# SCO6743 – Transcriptional accessory protein in Streptomyces coelicolor

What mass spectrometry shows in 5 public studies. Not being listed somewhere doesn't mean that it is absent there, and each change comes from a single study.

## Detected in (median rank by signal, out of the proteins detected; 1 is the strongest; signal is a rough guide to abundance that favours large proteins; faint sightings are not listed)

  cultured cells [#950 of 1900 (4 studies, 420 to 1200)]

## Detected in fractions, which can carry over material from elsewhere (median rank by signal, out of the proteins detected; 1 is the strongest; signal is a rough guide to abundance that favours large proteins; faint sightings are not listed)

  cultured cells, 70S ribosome fraction [#69 of 390 (1 study)]

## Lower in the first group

  wblC deletion vs wild type, both treated with tetracycline, in 70S ribosome fractions from Streptomyces coelicolor A3(2) wblC deletion mutant cells vs 70S ribosome fractions from wild-type Streptomyces coelicolor A3(2) cells: 1.9× (n=4)